# CHMP5, Uncharacterized protein in Sus scrofa

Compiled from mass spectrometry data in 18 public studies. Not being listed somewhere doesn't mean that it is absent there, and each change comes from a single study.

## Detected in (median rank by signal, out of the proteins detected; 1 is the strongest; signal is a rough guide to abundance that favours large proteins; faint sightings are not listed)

stomach fundus — no. 420 of 2400 (1 study)
heart left ventricle — no. 890 of 3500 (1 study)
distal colon — no. 890 of 3200 (1 study)
cecum — no. 1100 of 3500 (1 study)
lung — no. 1300 of 4200 (2 studies, 1300 to 1400)
jejunum — no. 1300 of 3500 (1 study)
ileum — no. 1300 of 3300 (1 study)
left ventricle — no. 1800 of 5000 (1 study)
longissimus dorsi muscle — no. 2000 of 5100 (1 study)
pancreas — no. 2300 of 6500 (2 studies, 1500 to 3100)
liver — no. 2300 of 5600 (1 study)
stomach pylorus — no. 1700 of 3000 (1 study)
pancreatic ductal organoids — no. 2800 of 8300 (1 study)
right ventricle — no. 2200 of 5000 (1 study)
anterior pituitary cells — no. 2600 of 6400 (1 study)
endometrium — no. 2300 of 5100 (1 study)
left atrium — no. 2400 of 5200 (1 study)
lung lower lobe — no. 1900 of 3200 (1 study)
lung upper lobe — no. 1900 of 2900 (1 study)
cerebral cortex — no. 2400 of 4600 (1 study)
right atrium — no. 2500 of 5200 (1 study)
caudate nucleus — no. 2600 of 5100 (1 study)
lung — no. 2900 of 4600 (1 study)

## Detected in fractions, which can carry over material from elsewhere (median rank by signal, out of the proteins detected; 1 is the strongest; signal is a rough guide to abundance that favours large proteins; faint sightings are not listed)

seminal plasma, extracellular vesicles — no. 200 of 1700 (3 studies, 88 to 470)

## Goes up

6 months vs 0 months old, small-body Lijiang pigs — longissimus dorsi muscle of small-body Lijiang pigs — 1.6× (n=3)

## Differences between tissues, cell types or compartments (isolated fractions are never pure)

jejunum vs proximal colon — gastrointestinal mucus of adult pig — 1.7× higher (n=3)